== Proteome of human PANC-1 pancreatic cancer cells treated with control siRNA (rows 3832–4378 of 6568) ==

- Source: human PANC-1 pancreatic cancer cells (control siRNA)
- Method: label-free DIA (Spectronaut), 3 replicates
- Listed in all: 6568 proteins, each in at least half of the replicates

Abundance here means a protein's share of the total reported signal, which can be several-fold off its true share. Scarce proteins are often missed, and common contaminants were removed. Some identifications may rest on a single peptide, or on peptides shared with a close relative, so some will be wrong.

- KIF1B	26 ppm
- RBM5	26 ppm
- PIK3R1	26 ppm
- RPRD2	26 ppm
- UBR1	26 ppm
- DENND10	26 ppm
- LSM8	26 ppm
- IL6ST	26 ppm
- QSOX2	25 ppm
- ARHGAP35	25 ppm
- CTTNBP2NL	25 ppm
- TMTC3	25 ppm
- FOXK1	25 ppm
- PLSCR1	25 ppm
- OPTN	25 ppm
- RABEPK	25 ppm
- MAPK14	25 ppm
- LAMTOR4	25 ppm
- RCE1	25 ppm
- INO80C	25 ppm
- GTF2E1	25 ppm
- DIDO1	25 ppm
- AKAP9	25 ppm
- MOB2	25 ppm
- PARG	25 ppm
- KCTD10	25 ppm
- KMT2D	25 ppm
- USP48	25 ppm
- TJAP1	25 ppm
- METTL3	25 ppm
- AGPAT1	25 ppm
- NSMAF	25 ppm
- DNAJC10	25 ppm
- LAMTOR5	25 ppm
- CENPE	25 ppm
- AFG2A	25 ppm
- RNF121	25 ppm
- COA6	25 ppm
- SUZ12	25 ppm
- MRPL50	25 ppm
- POLR1B	25 ppm
- NAV1	25 ppm
- TMEM87A	25 ppm
- GCDH	25 ppm
- ELMOD2	25 ppm
- ZCCHC8	25 ppm
- DNAJC16	25 ppm
- VIRMA	25 ppm
- RAPGEF6	25 ppm
- POLR1F	25 ppm
- NDUFA11	25 ppm
- GON7	25 ppm
- RMC1	25 ppm
- ELP1	25 ppm
- DOCK1	25 ppm
- ATP6V0C	25 ppm
- WDR62	25 ppm
- INS-IGF2/INS	25 ppm
- SLC52A2	25 ppm
- DVL1	25 ppm
- SPNS1	25 ppm
- CFAP298	25 ppm
- MAD1L1	25 ppm
- GSTT1	25 ppm
- CAMK1	25 ppm
- RAD23A	25 ppm
- ARID1A	25 ppm
- MRPS12	25 ppm
- ACSS1	25 ppm
- TPRKB	25 ppm
- UQCC2	25 ppm
- RABAC1	25 ppm
- AGPAT2	25 ppm
- WASF1	25 ppm
- OS9	25 ppm
- FKBP15	25 ppm
- PRKD2	25 ppm
- PHF20L1	25 ppm
- HLA-H	25 ppm
- MTIF2	25 ppm
- ACBD6	25 ppm
- NMNAT1	25 ppm
- AGTRAP	25 ppm
- STRIP1	24 ppm
- MED23	24 ppm
- SBNO1	24 ppm
- IRGQ	24 ppm
- PPP1R9A	24 ppm
- CRNKL1	24 ppm
- MIOS	24 ppm
- EXOC5	24 ppm
- ATP7A	24 ppm
- PTGR3	24 ppm
- TBC1D17	24 ppm
- ALG2	24 ppm
- ARFGEF2	24 ppm
- RCOR1	24 ppm
- TRIM5	24 ppm
- PRNP	24 ppm
- ITGB3	24 ppm
- AAMDC	24 ppm
- FNBP4	24 ppm
- LENG1	24 ppm
- ANKRD17	24 ppm
- VTI1A	24 ppm
- SGSH	24 ppm
- PPP1R11	24 ppm
- GPN1	24 ppm
- PRKRIP1	24 ppm
- MAP1S	24 ppm
- FANCI	24 ppm
- NOSIP	24 ppm
- RAP1A	24 ppm
- NF1	24 ppm
- ZC3H14	24 ppm
- VPS39	24 ppm
- ELMO2	24 ppm
- C2orf49	24 ppm
- RNF126	24 ppm
- DAP	24 ppm
- ZGPAT	24 ppm
- DCXR	24 ppm
- MTMR6	24 ppm
- VPS50	24 ppm
- DUSP23	24 ppm
- RNF214	24 ppm
- METTL5	24 ppm
- SFT2D2	24 ppm
- SNX8	24 ppm
- FADS2	24 ppm
- KIF1A	24 ppm
- NFU1	24 ppm
- CDK13	24 ppm
- SF3B5	24 ppm
- ZNRF2	24 ppm
- SYNRG	24 ppm
- UCKL1	24 ppm
- SLC12A5	24 ppm
- RABGGTA	24 ppm
- C19orf53	24 ppm
- TMF1	24 ppm
- STK38	24 ppm
- MBD3	24 ppm
- URB2	24 ppm
- BLTP3B	24 ppm
- GMNN	24 ppm
- INPPL1	24 ppm
- LDAF1	23 ppm
- BCL9L	23 ppm
- GGA1	23 ppm
- FCF1	23 ppm
- ABCC4	23 ppm
- CSF1	23 ppm
- ACP2	23 ppm
- PRPF39	23 ppm
- NFKBIB	23 ppm
- INTS3	23 ppm
- ECSIT	23 ppm
- TGOLN2	23 ppm
- UBTD1	23 ppm
- ACY1	23 ppm
- DUS2	23 ppm
- EPHB4	23 ppm
- RABL6	23 ppm
- PARP14	23 ppm
- AKAP1	23 ppm
- GABPA	23 ppm
- C7orf25	23 ppm
- SCO2	23 ppm
- FADS1	23 ppm
- AURKA	23 ppm
- NT5C3B	23 ppm
- ZBTB8OS	23 ppm
- COA3	23 ppm
- GTF2A1	23 ppm
- MDC1	23 ppm
- PKP3	23 ppm
- ALG13	23 ppm
- ETNK1	23 ppm
- TSC22D4	23 ppm
- OCLN	23 ppm
- GUK1	23 ppm
- DMAP1	23 ppm
- RIOK3	23 ppm
- TBC1D24	23 ppm
- CHAF1A	23 ppm
- PLXNB2	23 ppm
- IL13RA1	23 ppm
- LAMP2	23 ppm
- FNDC3A	23 ppm
- HMGN4	23 ppm
- CMC2	23 ppm
- SLC9A7	23 ppm
- TIMM17B	23 ppm
- RFC1	23 ppm
- ARL2BP	23 ppm
- FAHD2A	23 ppm
- DCUN1D5	23 ppm
- LPGAT1	23 ppm
- UBQLN1	23 ppm
- ENTPD6	23 ppm
- GTF3C2	23 ppm
- RETSAT	23 ppm
- ARHGAP18	23 ppm
- BAK1	23 ppm
- MEPCE	23 ppm
- POMP	23 ppm
- BCKDK	23 ppm
- RBM24/RBM38	23 ppm
- EZH2	23 ppm
- Mgu	23 ppm
- CHEK2	23 ppm
- ZCCHC10	23 ppm
- TBC1D20	23 ppm
- LSM14A	23 ppm
- COMMD8	23 ppm
- B3GAT3	23 ppm
- PTBP2	23 ppm
- RNF25	22 ppm
- ARHGEF12	22 ppm
- ZNF593	22 ppm
- GRK2	22 ppm
- WDR13	22 ppm
- DNTTIP1	22 ppm
- XAB2	22 ppm
- SSU72	22 ppm
- PAXX	22 ppm
- EVPL	22 ppm
- AGAP3	22 ppm
- DNPH1	22 ppm
- LSR	22 ppm
- SLC41A3	22 ppm
- PEG10	22 ppm
- VPS45	22 ppm
- KCMF1	22 ppm
- ZNF346	22 ppm
- DNAJB4	22 ppm
- MAPK10	22 ppm
- ZDHHC13	22 ppm
- CUSTOS	22 ppm
- DNAJB14	22 ppm
- S100A3	22 ppm
- MACROD1	22 ppm
- SPPL2A	22 ppm
- WRAP53	22 ppm
- CLP1	22 ppm
- TUSC2	22 ppm
- NUDCD3	22 ppm
- MRPL48	22 ppm
- OARD1	22 ppm
- ZNF579	22 ppm
- ETFDH	22 ppm
- DDX52	22 ppm
- OGFOD3	22 ppm
- MRPS18A	22 ppm
- DDX55	22 ppm
- COQ3	22 ppm
- NDUFA5	22 ppm
- MAP7D1	22 ppm
- GABARAPL2	22 ppm
- NAF1	22 ppm
- FCHO2	22 ppm
- MIPEP	22 ppm
- METTL13	22 ppm
- POLRMT	22 ppm
- LRRC8C	22 ppm
- MLLT11	22 ppm
- ASCC1	22 ppm
- VPS33B	22 ppm
- IRF2BPL	22 ppm
- BET1L	22 ppm
- VCPIP1	22 ppm
- MRPL42	22 ppm
- CROT	22 ppm
- UBR7	22 ppm
- C8orf33	22 ppm
- SLC25A20	22 ppm
- ELOF1	22 ppm
- TIMELESS	22 ppm
- CD99	22 ppm
- LIG1	22 ppm
- HSPA2	22 ppm
- ANKMY2	22 ppm
- MELK	22 ppm
- RIMOC1	22 ppm
- FAT1	22 ppm
- ZFYVE19	22 ppm
- FAM120B	22 ppm
- LNPK	22 ppm
- SHCBP1	22 ppm
- KAT7	22 ppm
- ERLEC1	22 ppm
- ADD1	22 ppm
- ODR4	22 ppm
- NFIA	22 ppm
- ACOT12	22 ppm
- TM9SF1	22 ppm
- UTY/KDM6A	22 ppm
- GNB1L	22 ppm
- LIMK1	22 ppm
- DAPK3	22 ppm
- MRC2	22 ppm
- NFATC2IP	22 ppm
- GPATCH1	22 ppm
- STX3	22 ppm
- KNL1	22 ppm
- DHX33	22 ppm
- HSF1	22 ppm
- AKAP8	22 ppm
- GM2A	22 ppm
- CDK7	22 ppm
- HS2ST1	22 ppm
- BLTP2	22 ppm
- MAP2	22 ppm
- CASP2	21 ppm
- CNOT2	21 ppm
- FNBP1	21 ppm
- TST	21 ppm
- WIZ	21 ppm
- ERBIN	21 ppm
- TSC2	21 ppm
- CCM2	21 ppm
- CKS1B	21 ppm
- EPS8	21 ppm
- HPF1	21 ppm
- DLGAP4	21 ppm
- RRM2B	21 ppm
- MTMR2	21 ppm
- MRPS17	21 ppm
- TOMM5	21 ppm
- BCL2L13	21 ppm
- PPP1R14B	21 ppm
- FAM83G	21 ppm
- TCEAL4	21 ppm
- TMA16	21 ppm
- FNTA	21 ppm
- CD164	21 ppm
- COMMD5	21 ppm
- RSL24D1	21 ppm
- C1orf122	21 ppm
- AMFR	21 ppm
- TCF25	21 ppm
- REPS1	21 ppm
- DIS3L	21 ppm
- CLCN5	21 ppm
- SPAG1	21 ppm
- SLC35E1	21 ppm
- GRIPAP1	21 ppm
- FAM133B	21 ppm
- SEC22A	21 ppm
- TAF10	21 ppm
- TSPAN4	21 ppm
- CDC42EP4	21 ppm
- ZC3H4	21 ppm
- ITCH	21 ppm
- KLHDC4	21 ppm
- SLAIN2	21 ppm
- NME4	21 ppm
- GTF2E2	21 ppm
- TMEM115	21 ppm
- RPUSD3	21 ppm
- KIF22	21 ppm
- LRP5	21 ppm
- OSGEPL1	21 ppm
- TAF7	21 ppm
- ARL4C	21 ppm
- INPP1	21 ppm
- ATXN7L3B	21 ppm
- SCAMP2	21 ppm
- FN3K	21 ppm
- POLR2L	21 ppm
- MZT2A	21 ppm
- MINPP1	21 ppm
- POLR2M	21 ppm
- LYSMD2	21 ppm
- BCKDHA	21 ppm
- NCOR1	21 ppm
- GNPTG	21 ppm
- BRD2	21 ppm
- GPX4	21 ppm
- NRP1	21 ppm
- WWTR1	21 ppm
- OSBPL1A	21 ppm
- HECTD1	21 ppm
- ACADS	21 ppm
- FOXRED1	21 ppm
- DTNBP1	21 ppm
- COA7	21 ppm
- PIGU	21 ppm
- CLCC1	21 ppm
- RIDA	21 ppm
- SDAD1	21 ppm
- SLC38A10	21 ppm
- RIN1	20 ppm
- MIS18A	20 ppm
- LMF2	20 ppm
- SRCAP	20 ppm
- PIK3C2A	20 ppm
- TMEM9B	20 ppm
- NT5DC3	20 ppm
- TMEM201	20 ppm
- NUDT14	20 ppm
- CFDP1	20 ppm
- PLD3	20 ppm
- POLR3F	20 ppm
- TP53BP2	20 ppm
- TRIP4	20 ppm
- TACC3	20 ppm
- POLR2J/POLR2J3	20 ppm
- KIN	20 ppm
- TSEN34	20 ppm
- RTF2	20 ppm
- SIRT1	20 ppm
- GOLGA3	20 ppm
- CCDC59	20 ppm
- SAAL1	20 ppm
- MED17	20 ppm
- FRYL	20 ppm
- SETD1A	20 ppm
- CLASRP	20 ppm
- ASAH1	20 ppm
- POM121C	20 ppm
- ZDHHC5	20 ppm
- MALT1	20 ppm
- DSG2	20 ppm
- POGZ	20 ppm
- POP4	20 ppm
- ADAMDEC1	20 ppm
- MPV17L2	20 ppm
- GPR107	20 ppm
- COQ5	20 ppm
- CKAP2	20 ppm
- MFSD10	20 ppm
- AGRN	20 ppm
- PEX19	20 ppm
- USP11	20 ppm
- COG2	20 ppm
- GNB4	20 ppm
- AP1S2	20 ppm
- ARK2N	20 ppm
- CENPB	20 ppm
- DYNLT1	20 ppm
- KLHL5	20 ppm
- NEMP1	20 ppm
- TMEM19	20 ppm
- ZDHHC17	20 ppm
- BTAF1	20 ppm
- FTSJ1	20 ppm
- NUDT16L1	20 ppm
- NUDT4	20 ppm
- CMTM6	20 ppm
- MPZL1	20 ppm
- CCDC12	20 ppm
- DVL2	20 ppm
- RBM45	20 ppm
- TRAF6	20 ppm
- INCENP	20 ppm
- TBC1D8	20 ppm
- LIG4	20 ppm
- MIB1	20 ppm
- DTX3L	20 ppm
- NGEF	20 ppm
- GOLM1	20 ppm
- LSM14B	20 ppm
- PI4KB	20 ppm
- APOBEC3C	20 ppm
- CHAF1B	20 ppm
- ZFAND6	20 ppm
- NKIRAS1	20 ppm
- PRIM1	20 ppm
- ATRX	20 ppm
- DMAC2L	20 ppm
- HJURP	20 ppm
- MCUR1	20 ppm
- MRPS24	20 ppm
- RPP14	20 ppm
- PMS2	20 ppm
- RABGEF1	20 ppm
- TMEM181	20 ppm
- TMEM209	20 ppm
- CHCHD6	20 ppm
- SHOC2	20 ppm
- RMND1	20 ppm
- KGD4	20 ppm
- PPIP5K2	19 ppm
- SBNO2	19 ppm
- MRPL27	19 ppm
- PNPLA2	19 ppm
- MUL1	19 ppm
- NFYC	19 ppm
- MRM3	19 ppm
- CHD8	19 ppm
- MMTAG2	19 ppm
- PDLIM4	19 ppm
- NAA20	19 ppm
- CENPH	19 ppm
- TIMM8B	19 ppm
- MRPL16	19 ppm
- COX7B	19 ppm
- GEMIN6	19 ppm
- HSPA13	19 ppm
- YTHDC2	19 ppm
- CCDC97	19 ppm
- KIAA2013	19 ppm
- NT5C3A	19 ppm
- TIMM22	19 ppm
- PPP1R21	19 ppm
- SCRN3	19 ppm
- MAPKAP1	19 ppm, seen in 2 of 3
- MAP4K3	19 ppm
- NACC1	19 ppm
- VPS25	19 ppm
- KCTD14	19 ppm
- FUT8	19 ppm
- PIP4P2	19 ppm
- OTUD4	19 ppm
- CCDC51	19 ppm
- LDLRAP1	19 ppm
- CRIPT	19 ppm
- SMYD5	19 ppm
- S100A2	19 ppm
- DYRK1B	19 ppm
- RIPK4	19 ppm
- MAPKAPK2	19 ppm
- LARP4B	19 ppm
- TUBGCP4	19 ppm
- TBC1D9B	19 ppm
- PMF1	19 ppm
- EXT2	19 ppm
- KNOP1	19 ppm
- CDH1	19 ppm
- PHACTR4	19 ppm
- CHURC1	19 ppm
- CTDSPL2	19 ppm
- PIGS	19 ppm
- EID2	19 ppm
- CUX1	19 ppm
- BRAT1	19 ppm
- SLC15A4	19 ppm
- CHML	19 ppm
- CENPF	19 ppm
- TYW5	19 ppm
- CSPG4	19 ppm
- RPS19BP1	19 ppm
- TRAPPC12	19 ppm
- PEX16	19 ppm
- ASH2L	19 ppm